Cox14 – Cytochrome c oxidase assembly protein COX14, Mus musculus

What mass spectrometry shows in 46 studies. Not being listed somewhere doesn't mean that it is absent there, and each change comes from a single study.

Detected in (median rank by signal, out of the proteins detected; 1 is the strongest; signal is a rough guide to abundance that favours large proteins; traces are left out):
- cardiomyocytes  no. 1100 of 5500 (1 study)
- hematopoietic progenitor cells  no. 1500 of 6600 (1 study)
- Hoxb8-FL cells  no. 960 of 2600 (1 study)
- primary neurons  no. 2800 of 9200 (1 study)
- heart  no. 2100 of 4200 (6 studies, 1100 to 2900)
- B16-F10 cells  no. 2800 of 7400 (1 study)
- colon epithelium (Mus musculus with Citrobacter rodentium)  no. 2600 of 6300 (1 study)
- kidney  no. 3100 of 8100 (4 studies, 2600 to 3600)
- Purkinje cells  no. 1800 of 2600 (1 study)
- heart left ventricle  no. 2600 of 5000 (1 study)
- hepatocytes  no. 3200 of 7100 (2 studies, 3200 to 3300)
- diaphragm  no. 3100 of 6100 (1 study)
- gastric epithelial cells  no. 2600 of 4400 (1 study)
- brown adipose tissue  no. 3100 of 6000 (3 studies, 2800 to 3700)
- CD4+ T cells  no. 3900 of 7100 (1 study)
- MH22a cells  no. 3800 of 6300 (1 study)
- brain  no. 4200 of 7700 (4 studies, 3200 to 5400)
- CD8 T cells  no. 4000 of 6800 (2 studies, 4000 to 4100)
- cerebral cortex  no. 4000 of 6600 (1 study)
- lymph node T cells  no. 4300 of 7000 (1 study)
- liver  no. 4300 of 6800 (7 studies, 2600 to 5100)
- striatum  no. 4600 of 7800 (3 studies, 4000 to 4900)
- dorsal root ganglion  no. 4800 of 7600 (2 studies, 2700 to 6800)
- mammary xenograft tumor (Homo sapiens with Mus musculus)  no. 5200 of 8100 (1 study)

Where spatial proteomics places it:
- mitochondrion  liver, E14TG2a cells

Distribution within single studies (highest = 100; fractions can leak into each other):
- kidney 100, liver 46, brain 45

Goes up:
- activated vs naive, in primary B cells from mouse lymph nodes: quantified only in Activated control (n=3)
- wild-type C. rodentium-attached cells (6 dpi) vs uninfected, in EpCAM+ colonic epithelial cells sorted from distal colon of C57BL/6 mice: 1.4× (n=3)
- CRM12 C. rodentium-attached cells (6 dpi) vs uninfected, in EpCAM+ colonic epithelial cells sorted from distal colon of C57BL/6 mice: 1.5× (n=3)
- Ssbp1 knockout vs control, in ultrapure mitochondria isolated from hearts of 11-week-old mice: 2.2× (n=5)
- Ssbp1 knockout vs control, in ultrapure mitochondria isolated from hearts of 17-week-old mice: 1.9× (n=5)
- 4 weeks vs 1 week of age, in kidney of C57BL/6J mice: 2.2× (n=10)
- Mfn2 knockout vs control, at 8 weeks, in YFP-high sorted Purkinje neurons of mice: 3.1× (n=3)
- cold (5 °C) vs thermoneutral (30 °C), 3 weeks, in subcutaneous white adipose tissue of male C57BL/6J mice: 1.8× (n=5)

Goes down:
- germline Ucp1 knockout vs wild type, in brown adipose tissue of adult mice: 1.3× (n=8)
- heterozygous Chchd10 mutant knock-in vs wild type, in heart tissue of mice: 1.6× (n=4)
- tirapazamine-resistant subline (kept in 5 µM tirapazamine) vs parental line, in mouse MH22a hepatoma cells: 1.6× (n=3)

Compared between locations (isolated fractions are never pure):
- kidney vs brain, in Mus musculus: 2.2× higher (n=2)